**Bos taurus PPP2R1A, Serine/threonine-protein phosphatase 2A 65 kDa regulatory subunit A alpha isoform [Q32PI5]**

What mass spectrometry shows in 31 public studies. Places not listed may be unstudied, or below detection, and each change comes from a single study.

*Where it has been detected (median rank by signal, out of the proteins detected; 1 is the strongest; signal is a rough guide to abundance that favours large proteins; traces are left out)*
• rumen epithelium; #150 of 3000 (1 study)
• cerebral cortex; #110 of 1200 (1 study)
• kidney; #240 of 5200 (1 study)
• submandibular gland; #200 of 3100 (1 study)
• arcuate nucleus; #240 of 4300 (1 study)
• testis; #260 of 4400 (1 study)
• anterior pituitary; #300 of 3800 (1 study)
• granulosa cells; #340 of 4100 (1 study)
• milk somatic cells; #210 of 1500 (1 study)
• MDBK cells; #320 of 3100 (1 study)
• corpus luteum; #240 of 1700 (1 study)
• MDBK cells (Bos taurus with Caprine alphaherpesvirus 1); #340 of 3100 (1 study)
• endometrial epithelial cells; #280 of 1700 (1 study)
• skeletal muscle; #240 of 940 (1 study)
• vitreous humor; #320 of 1200 (1 study)
• cumulus cells; #460 of 2100 (1 study)
• oocytes; #280 of 700 (2 studies, 240 to 310)
• myoblasts; #850 of 4800 (1 study)
• embryo; #540 of 1700 (1 study)
• blastocyst; #630 of 2200 (2 studies, 560 to 690)
• 8-12 cell embryo; #570 of 1600 (1 study)
• liver; #470 of 720 (1 study)
• 4-6 cell embryo; #720 of 1600 (1 study)
• sperm; #760 of 1700 (3 studies, 580 to 790)

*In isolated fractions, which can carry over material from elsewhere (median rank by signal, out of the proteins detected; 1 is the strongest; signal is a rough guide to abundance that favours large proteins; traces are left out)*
• vitreous humor, extracellular vesicles; #96 of 970 (1 study)
• ovarian medulla, decellularized extracellular matrix; #200 of 2200 (1 study)
• lens cortex, insoluble fraction; #180 of 1200 (1 study)
• endometrium, decellularized extracellular matrix; #250 of 1900 (1 study)
• oviduct, decellularized extracellular matrix; #280 of 2500 (1 study)
• ovarian cortex, decellularized extracellular matrix; #280 of 1900 (1 study)
• uterine fluid, extracellular vesicles; #320 of 2100 (1 study)
• fetal bovine serum, small extracellular vesicles; #220 of 800 (1 study)
• heart, mitochondria; #770 of 3500 (1 study)
• rod outer segments, membranes; #830 of 2900 (1 study)

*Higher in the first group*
• small extracellular vesicles isolated by ultracentrifugation from foetal bovine serum | heat inactivation after EV depletion vs no heat inactivation | 2.3× (n=3)
• small extracellular vesicles isolated by ultracentrifugation from foetal bovine serum | heat inactivation after EV depletion vs heat inactivation before EV depletion | 1.6× (n=3)

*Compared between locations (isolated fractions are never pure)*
• insoluble fraction of lens cortex fiber cells from bovine lenses | outer cortex region 2 vs inner cortex | 1.5× lower (n=4)
• Bos taurus decellularized extracellular matrix | ovarian cortex vs ovarian medulla | 1.7× lower (n=10)